Sigma non-opioid intracellular receptor 1 (CELE_W08F4.3) in Caenorhabditis elegans [O02109]

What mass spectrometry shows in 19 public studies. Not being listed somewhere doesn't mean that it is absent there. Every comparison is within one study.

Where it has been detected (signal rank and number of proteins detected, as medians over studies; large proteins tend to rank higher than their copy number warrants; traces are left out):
* larva; rank 1100 of 3300 (1 study)
* gonad; rank 970 of 2500 (1 study)
* whole body; rank 1400 of 5100 (4 studies, 1200 to 1900)
* whole organism; rank 1400 of 4500 (5 studies, 1100 to 2500)
* dauer larva; rank 1200 of 3100 (1 study)
* whole worm; rank 900 of 1400 (1 study)
* whole animal; rank 1800 of 5500 (2 studies, 1700 to 2000)
* young adult; rank 2100 of 5200 (2 studies, 1500 to 2800)
* embryo; rank 1300 of 1900 (1 study)

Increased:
* adult day 10 vs adult day 1 [single whole adult Caenorhabditis elegans worms]: 1.6x (n=10)
* adult day 5 vs adult day 1 [single whole adult Caenorhabditis elegans worms]: 1.9x (n=11)
* day 15 vs day 1 of adulthood, wild type [whole adult C. elegans worms]: 1.9x (n=4)
* adult day 12 vs adult day 2, both control RNAi [whole adult Caenorhabditis elegans worms fed E. coli HT115]: 2.5x (n=5)

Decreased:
* UV-B (60 mJ/cm2, 6 h) vs mock treatment [whole L1 larvae of Caenorhabditis elegans (wild type N2)]: 2.2x (n=5)
* UV-B (60 mJ/cm2, 6 h) vs mock treatment [whole L1 larvae of Caenorhabditis elegans lin-52(n771) mutants]: 2.3x (n=5)
* daf-2(e1370) vs wild type, both at day 15 of adulthood [whole adult C. elegans worms]: 1.9x (n=4)
* ncl-1 RNAi vs control RNAi at adult day 12 [whole adult Caenorhabditis elegans worms fed E. coli HT115]: 2.3x (n=5)

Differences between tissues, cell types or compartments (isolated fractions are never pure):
* gonad vs intestine, tissue pooled from five worms [Caenorhabditis elegans]: 11x higher (n=4)